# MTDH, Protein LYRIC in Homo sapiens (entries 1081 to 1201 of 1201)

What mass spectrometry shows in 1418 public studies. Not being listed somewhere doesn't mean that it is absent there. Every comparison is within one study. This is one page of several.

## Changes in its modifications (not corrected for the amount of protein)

* S295 phosphorylation (Q86UE4): vvDD-IL2 vaccinia virus infection vs mock, in human PANC-1 pancreatic carcinoma cells: 2.5x higher (n=4)
* S295 phosphorylation (Q86UE4): copanlisib (24 h) vs vehicle control (24 h), in human pancreatic ductal adenocarcinoma cells: 1.9x lower (n=3)
* S295 phosphorylation (Q86UE4): copanlisib plus subasumstat (24 h) vs vehicle control (24 h), in human pancreatic ductal adenocarcinoma cells: 1.8x lower (n=3)
* S298 phosphorylation (Q86UE4): SARS-CoV-2 infection (24 h) vs mock, in human A549-ACE2 cells: 1.8x higher (n=3)
* S298 phosphorylation (Q86UE4): 30 min anti-IgM stimulation vs unstimulated, both with DMSO solvent, in human BL-2 Burkitt lymphoma cells: 4x higher (n=2)
* S298 phosphorylation (Q86UE4): CRP-XL (10 µg/ml, 5 min) vs resting, in washed blood platelets from healthy adult volunteers: 3.7x higher (n=5)
* S298 phosphorylation (Q86UE4): 10% serum (10 min) vs untreated, in human BT-474 cells: 2.3x higher (n=4)
* S298 phosphorylation (Q86UE4): 10% serum (10 min) vs untreated, in human cardiac myocytes (HCM) in culture: 2.8x higher (n=4)
* S298 phosphorylation (Q86UE4): 10% serum (10 min) vs untreated, in human DLD-1 cells: 2.1x higher (n=4)
* S298 phosphorylation (Q86UE4): MRTX1257 (24 h) vs DMSO, in human NCI-H358 lung cancer cells: 2x lower (n=4)
* S298 phosphorylation (Q86UE4): 10% serum (10 min) vs untreated, in human HaCaT cells: 4.4x higher (n=4)
* S298 phosphorylation (Q86UE4): advanced heart failure vs non-failing control, in left ventricle myocardium of adult humans: 1.6x higher (n=8)
* S298 phosphorylation (Q86UE4): monkeypox virus infection (12 h) vs mock, in human foreskin fibroblast HFF-1 cells: 2.1x higher (n=5)
* S298 phosphorylation (Q86UE4): monkeypox virus infection (24 h) vs mock, in human foreskin fibroblast HFF-1 cells: 1.9x higher (n=5)
* S298 phosphorylation (Q86UE4): tamoxifen-resistant (TAMR) vs parental, both serum-starved and unstimulated, in human MCF7 breast cancer cells: 6.5x higher (n=3)
* S298 phosphorylation (Q86UE4): 10% serum (10 min) vs untreated, in human ML-1 cells: 1.9x higher (n=4)
* S298 phosphorylation (Q86UE4): cisplatin for 24 h vs untreated, V5-CT45 cells, in human OVCAR5 ovarian cancer cells: 1.7x lower (n=4)
* S298 phosphorylation (Q86UE4): vvDD-IL2 vaccinia virus infection vs mock, in human PANC-1 pancreatic carcinoma cells: 3.1x higher (n=4)
* S298 phosphorylation (Q86UE4): USP7 inhibitor (2 h) vs untreated, in human retinal pigment epithelial cells: 2.4x higher (n=3)
* S298 phosphorylation (Q86UE4): USP7 inhibitor (4 h) vs untreated, in human retinal pigment epithelial cells: 2.1x higher (n=2)
* S298 phosphorylation (Q86UE4): okadaic acid vs untreated, in human retinal pigment epithelial cells: 2.4x higher (n=3)
* S298 phosphorylation (Q86UE4): SCF (8 min) vs untreated, in human skin-derived mast cells cultured from skin: 12x higher (n=3)
* S298 phosphorylation (Q86UE4): 4 days vs 0 min of differentiation, in human pluripotent stem cells differentiating into cerebral organoids: 1.5x higher (n=4)
* S298 phosphorylation (Q86UE4): soluble Siglec-9 glycopolypeptide vs vehicle, both with LPS for 5 min, in CMAS knockout THP-1 macrophages stimulated with LPS: 1.5x higher (n=3)
* S298 phosphorylation (Q86UE4): lipid-tethered Siglec-9 glycopolypeptide vs vehicle, both with LPS for 5 min, in CMAS knockout THP-1 macrophages stimulated with LPS: 4.6x higher (n=3)
* S298 phosphorylation (Q86UE4): hypertonic shock for 5 min vs untreated control, in human WTC11 induced pluripotent stem cells in pluripotency medium: 7.8x higher (n=4)
* S306 phosphorylation (Q86UE4): vvDD-IL2 vaccinia virus infection vs mock, in human PANC-1 pancreatic carcinoma cells: 2.5x higher (n=4)
* S308 phosphorylation (Q86UE4): HBSS starvation (1 h) vs fed DMEM, in human A549 cells: 1.8x lower (n=6)
* S308 phosphorylation (Q86UE4): 30 min anti-IgM stimulation vs unstimulated, both with DMSO solvent, in human BL-2 Burkitt lymphoma cells: 1.5x lower (n=2)
* S308 phosphorylation (Q86UE4): GLP-1 (100 nM) vs buffer with 10 mM glucose, in human pancreatic islets from an organ donor: 6.2x higher (n=4)
* S308 phosphorylation (Q86UE4): DYRK1B-SFB overexpression (doxycycline, 36 h) vs DYRK1B control line, in human RPE1 epithelial cells: 1.5x lower (n=2)
* S308 phosphorylation (Q86UE4): kinase-dead DYRK1A(K188R)-SFB vs wild-type DYRK1A-SFB overexpression, in human RPE-1 retinal pigment epithelial cells: 1.5x higher (n=4)
* S311 phosphorylation (Q86UE4): RICTOR shRNA vs scrambled shRNA, both after ionizing irradiation, in human ACHN kidney cancer cells with RICTOR shRNA vs human ACHN kidney cancer cells with scrambled shRNA: 2.6x higher (n=4)
* S311 phosphorylation (Q86UE4): 30 min anti-IgM stimulation vs unstimulated, both with DMSO solvent, in human BL-2 Burkitt lymphoma cells: 2.5x higher (n=2)
* S311 phosphorylation (Q86UE4): 10% serum (10 min) vs untreated, in human cardiac myocytes (HCM) in culture: 27x higher (n=4)
* S311 phosphorylation (Q86UE4): 10% serum (10 min) vs untreated, in human DLD-1 cells: 14x higher (n=4)
* S311 phosphorylation (Q86UE4): 10% serum (10 min) vs untreated, in human ML-1 cells: 3.9x higher (n=4)
* S311 phosphorylation (Q86UE4): vvDD-IL2 vaccinia virus infection vs mock, in human PANC-1 pancreatic carcinoma cells: 2.3x higher (n=4)
* S311 phosphorylation (Q86UE4): kinase-dead DYRK1A(K188R)-SFB vs wild-type DYRK1A-SFB overexpression, in human RPE-1 retinal pigment epithelial cells: 1.4x higher (n=4)
* S323 phosphorylation (Q86UE4): vvDD-IL2 vaccinia virus infection vs mock, in human PANC-1 pancreatic carcinoma cells: 3.2x higher (n=4)
* S323 phosphorylation (Q86UE4): copanlisib (24 h) vs vehicle control (24 h), in human pancreatic ductal adenocarcinoma cells: 1.9x lower (n=3)
* S323 phosphorylation (Q86UE4): copanlisib plus subasumstat (24 h) vs vehicle control (24 h), in human pancreatic ductal adenocarcinoma cells: 1.8x lower (n=3)
* S339 phosphorylation (Q86UE4): vvDD-IL2 vaccinia virus infection vs mock, in human PANC-1 pancreatic carcinoma cells: 2.3x higher (n=4)
* S347 phosphorylation (Q86UE4): 10% serum (10 min) vs untreated, in human cardiac myocytes (HCM) in culture: 14x higher (n=4)
* S357 phosphorylation (Q86UE4): vvDD-IL2 vaccinia virus infection vs mock, in human PANC-1 pancreatic carcinoma cells: 1.5x higher (n=4)
* S415 phosphorylation (Q86UE4): YBX1 shRNA knockdown vs non-targeting shRNA, in human HEL erythroleukemia cells carrying JAK2 V617F: 7.6x higher (n=4)
* S415 phosphorylation (Q86UE4): MRTX1257 (24 h) vs DMSO, in human MIA PaCa-2 pancreatic cancer cells: 4.3x higher (n=4)
* S415 phosphorylation (Q86UE4): 18 nM carfilzomib (24 h) vs DMSO, in human MM.1S multiple myeloma cells: 28x higher (n=3)
* S415 phosphorylation (Q86UE4): vvDD-IL2 vaccinia virus infection vs mock, in human PANC-1 pancreatic carcinoma cells: 2x higher (n=4)
* S415 phosphorylation (Q86UE4): copanlisib (24 h) vs vehicle control (24 h), in human pancreatic ductal adenocarcinoma cells: 2x lower (n=3)
* S415 phosphorylation (Q86UE4): copanlisib plus subasumstat (24 h) vs vehicle control (24 h), in human pancreatic ductal adenocarcinoma cells: 1.7x lower (n=3)
* S426 phosphorylation (Q86UE4): CT45 siRNA vs control siRNA, untreated, in human 59M ovarian cancer cells: 1.5x lower (n=4)
* S426 phosphorylation (Q86UE4): CT45 siRNA vs control siRNA, carboplatin, in human 59M ovarian cancer cells: 1.5x lower (n=4)
* S426 phosphorylation (Q86UE4): activation for 6 h vs unstimulated, in human Jurkat T cells: 1.6x lower (n=3)
* S426 phosphorylation (Q86UE4): cisplatin for 24 h vs untreated, V5 control cells, in human OVCAR5 ovarian cancer cells: 2.2x higher (n=4)
* S426 phosphorylation (Q86UE4): cisplatin for 24 h vs untreated, V5-CT45 cells, in human OVCAR5 ovarian cancer cells: 2.3x higher (n=4)
* S426 phosphorylation (Q86UE4): okadaic acid vs untreated, in human retinal pigment epithelial cells: 1.4x lower (n=3)
* S426 phosphorylation (Q86UE4): 8 days vs 0 min of differentiation, in human pluripotent stem cells differentiating into cerebral organoids: 1.3x higher (n=4)
* S457 phosphorylation (Q86UE4): vvDD-IL2 vaccinia virus infection vs mock, in human PANC-1 pancreatic carcinoma cells: 1.6x higher (n=4)
* S457 phosphorylation (Q86UE4): 8 days vs 0 min of differentiation, in human pluripotent stem cells differentiating into cerebral organoids: 1.5x higher (n=4)
* S478 phosphorylation (Q86UE4): vvDD-IL2 vaccinia virus infection vs mock, in human PANC-1 pancreatic carcinoma cells: 3.1x higher (n=4)
* S494 phosphorylation (Q86UE4): HBSS starvation (1 h) vs fed DMEM, in human A549 cells: 2.3x lower (n=6)
* S494 phosphorylation (Q86UE4): rapamycin (1 h) vs untreated in DMEM, in human A549 cells: 2.5x lower (n=6)
* S494 phosphorylation (Q86UE4): 10% serum (10 min) vs untreated, in human cardiac myocytes (HCM) in culture: 2.1x higher (n=4)
* S494 phosphorylation (Q86UE4): 10% serum (10 min) vs untreated, in human DLD-1 cells: 340x higher (n=4)
* S494 phosphorylation (Q86UE4): Salmonella infection (2 h) vs uninfected, in human HCT116 cells: 1.9x lower (n=3)
* S494 phosphorylation (Q86UE4): Salmonella infection for 2 h vs 30 min, in human HCT116 cells: 1.5x lower (n=3)
* S494 phosphorylation (Q86UE4): 10% serum (10 min) vs untreated, in human HepG2 cells: 27x higher (n=4)
* S494 phosphorylation (Q86UE4): 10% serum (10 min) vs untreated, in human ML-1 cells: 4x higher (n=4)
* S494 phosphorylation (Q86UE4): vvDD-IL2 vaccinia virus infection vs mock, in human PANC-1 pancreatic carcinoma cells: 1.4x higher (n=4)
* S494 phosphorylation (Q86UE4): okadaic acid vs untreated, in human retinal pigment epithelial cells: 3.5x higher (n=3)
* S494 phosphorylation (Q86UE4): DYRK1B-SFB overexpression (doxycycline, 36 h) vs DYRK1B control line, in human RPE1 epithelial cells: 2.9x lower (n=2)
* S494 phosphorylation (Q86UE4): SCF (8 min) vs untreated, in human skin-derived mast cells cultured from skin: quantified only in SCF 8 min (n=3)
* S494 phosphorylation (Q86UE4): SCF (30 min) vs untreated, in human skin-derived mast cells cultured from skin: quantified only in SCF 30 min (n=3)
* S494 phosphorylation (Q86UE4): SCF (8 min) vs untreated, in human skin-derived mast cells cultured from foreskin tissue: quantified only in SCF 8 min (n=3)
* S494 phosphorylation (Q86UE4): SCF (30 min) vs untreated, in human skin-derived mast cells cultured from foreskin tissue: quantified only in SCF 30 min (n=3)
* S496 phosphorylation (Q86UE4): vvDD-IL2 vaccinia virus infection vs mock, in human PANC-1 pancreatic carcinoma cells: 2.1x higher (n=4)
* S529 phosphorylation (Q86UE4): vvDD-IL2 vaccinia virus infection vs mock, in human PANC-1 pancreatic carcinoma cells: 2.1x higher (n=4)
* S532 phosphorylation (Q86UE4): vvDD-IL2 vaccinia virus infection vs mock, in human PANC-1 pancreatic carcinoma cells: 2x higher (n=4)
* S534 phosphorylation (Q86UE4): vvDD-IL2 vaccinia virus infection vs mock, in human PANC-1 pancreatic carcinoma cells: 3.1x higher (n=4)
* S546 phosphorylation (Q86UE4): vvDD-IL2 vaccinia virus infection vs mock, in human PANC-1 pancreatic carcinoma cells: 2.1x higher (n=4)
* S565 phosphorylation (Q86UE4): vvDD-IL2 vaccinia virus infection vs mock, in human PANC-1 pancreatic carcinoma cells: 3.4x higher (n=4)
* S568 phosphorylation (Q86UE4): 30 min anti-IgM stimulation vs unstimulated, both with DMSO solvent, in human BL-2 Burkitt lymphoma cells: 2.2x lower (n=2)
* S568 phosphorylation (Q86UE4): CRP-XL (10 µg/ml, 5 min) vs resting, in washed blood platelets from healthy adult volunteers: 2.6x lower (n=5)
* S568 phosphorylation (Q86UE4): 10% serum (10 min) vs untreated, in human cardiac myocytes (HCM) in culture: 1.8x lower (n=4)
* S568 phosphorylation (Q86UE4): MRTX1257 (72 h) vs DMSO, in human NCI-H358 lung cancer cells: 2.2x higher (n=4)
* S568 phosphorylation (Q86UE4): PIM3 overexpression vs control, in human liver cancer cells: 2x higher (n=3)
* S568 phosphorylation (Q86UE4): 10% serum (10 min) vs untreated, in human ML-1 cells: 1.9x lower (n=4)
* S568 phosphorylation (Q86UE4): 18 nM carfilzomib (24 h) vs DMSO, in human MM.1S multiple myeloma cells: 4.1x higher (n=3)
* S568 phosphorylation (Q86UE4): USP7 inhibitor (2 h) vs untreated, in human retinal pigment epithelial cells: 1.7x lower (n=3)
* S568 phosphorylation (Q86UE4): USP7 inhibitor (4 h) vs untreated, in human retinal pigment epithelial cells: 1.7x lower (n=2)
* S568 phosphorylation (Q86UE4): DYRK1B-SFB overexpression (doxycycline, 36 h) vs DYRK1B control line, in human RPE1 epithelial cells: 1.5x lower (n=2)
* S568 phosphorylation (Q86UE4): DYRK1A(WT)-SFB overexpression vs parental, in human RPE-1 retinal pigment epithelial cells: 1.6x higher (n=4)
* S568 phosphorylation (Q86UE4): 2 µM rosiglitazone vs solvent control, in differentiated human SGBS adipocytes at day 12: 2.5x higher (n=4)
* S568 phosphorylation (Q86UE4): differentiated adipocytes (solvent) vs preadipocytes, in differentiated human SGBS adipocytes at day 12 vs human SGBS preadipocytes: 2.3x higher (n=4)
* S568 phosphorylation (Q86UE4): SCF (8 min) vs untreated, in human skin-derived mast cells cultured from skin: 1.6x lower (n=3)
* S568 phosphorylation (Q86UE4): SCF (30 min) vs untreated, in human skin-derived mast cells cultured from skin: 1.6x lower (n=3)
* S568 phosphorylation (Q86UE4): SCF (8 min) vs untreated, in human skin-derived mast cells cultured from foreskin tissue: 1.6x lower (n=3)
* S568 phosphorylation (Q86UE4): SCF (30 min) vs untreated, in human skin-derived mast cells cultured from foreskin tissue: 1.6x lower (n=3)
* S568 phosphorylation (Q86UE4): 4 days vs 0 min of differentiation, in human pluripotent stem cells differentiating into cerebral organoids: 1.5x lower (n=4)
* S568 phosphorylation (Q86UE4): lipid-tethered Siglec-9 glycopolypeptide vs vehicle, both with LPS for 5 min, in CMAS knockout THP-1 macrophages stimulated with LPS: 1.3x lower (n=3)
* T143 phosphorylation (Q86UE4): HBSS starvation (1 h) vs fed DMEM, in human A549 cells: 2x lower (n=6)
* T143 phosphorylation (Q86UE4): 10% serum (10 min) vs untreated, in human cardiac myocytes (HCM) in culture: 2.6x higher (n=4)
* T143 phosphorylation (Q86UE4): MRTX1257 (24 h) vs DMSO, in human MIA PaCa-2 pancreatic cancer cells: 1.6x lower (n=4)
* T143 phosphorylation (Q86UE4): USP7 inhibitor (2 h) vs untreated, in human retinal pigment epithelial cells: 1.3x higher (n=3)
* T143 phosphorylation (Q86UE4): okadaic acid vs untreated, in human retinal pigment epithelial cells: 1.9x higher (n=3)
* T143 phosphorylation (Q86UE4): SCF (8 min) vs untreated, in human skin-derived mast cells cultured from skin: 2.7x higher (n=3)
* T143 phosphorylation (Q86UE4): SCF (30 min) vs untreated, in human skin-derived mast cells cultured from skin: 5.6x higher (n=3)
* T143 phosphorylation (Q86UE4): SCF (8 min) vs untreated, in human skin-derived mast cells cultured from foreskin tissue: 2.7x higher (n=3)
* T143 phosphorylation (Q86UE4): SCF (30 min) vs untreated, in human skin-derived mast cells cultured from foreskin tissue: 5.6x higher (n=3)
* T143 phosphorylation (Q86UE4): LB-100 (4 µM, 12 h) vs untreated, in human SW-480 colorectal adenocarcinoma cells: 3.5x higher (n=4)
* T143 phosphorylation (Q86UE4): MRTX1257 (72 h) vs DMSO, in human SW837 colorectal cancer cells: 1.3x lower (n=4)
* T317 phosphorylation (Q86UE4): vvDD-IL2 vaccinia virus infection vs mock, in human PANC-1 pancreatic carcinoma cells: 2x higher (n=4)
* T326 phosphorylation (Q86UE4): vvDD-IL2 vaccinia virus infection vs mock, in human PANC-1 pancreatic carcinoma cells: 3.4x higher (n=4)
* T331 phosphorylation (Q86UE4): vvDD-IL2 vaccinia virus infection vs mock, in human PANC-1 pancreatic carcinoma cells: 4.6x higher (n=4)
* T458 phosphorylation (Q86UE4): vvDD-IL2 vaccinia virus infection vs mock, in human PANC-1 pancreatic carcinoma cells: 1.4x higher (n=4)
* T462 phosphorylation (Q86UE4): vvDD-IL2 vaccinia virus infection vs mock, in human PANC-1 pancreatic carcinoma cells: 2.5x higher (n=4)
* T477 phosphorylation (Q86UE4): 30 min anti-IgM stimulation vs unstimulated, both with DMSO solvent, in human BL-2 Burkitt lymphoma cells: 1.6x lower (n=2)
* T492 phosphorylation (Q86UE4): DYRK1A(WT)-SFB overexpression vs parental, in human RPE-1 retinal pigment epithelial cells: 1.5x higher (n=4)
* T492 phosphorylation (Q86UE4): kinase-dead DYRK1A(K188R)-SFB vs wild-type DYRK1A-SFB overexpression, in human RPE-1 retinal pigment epithelial cells: 1.6x lower (n=4)
* T564 phosphorylation (Q86UE4): okadaic acid vs untreated, in human retinal pigment epithelial cells: 2.1x higher (n=3)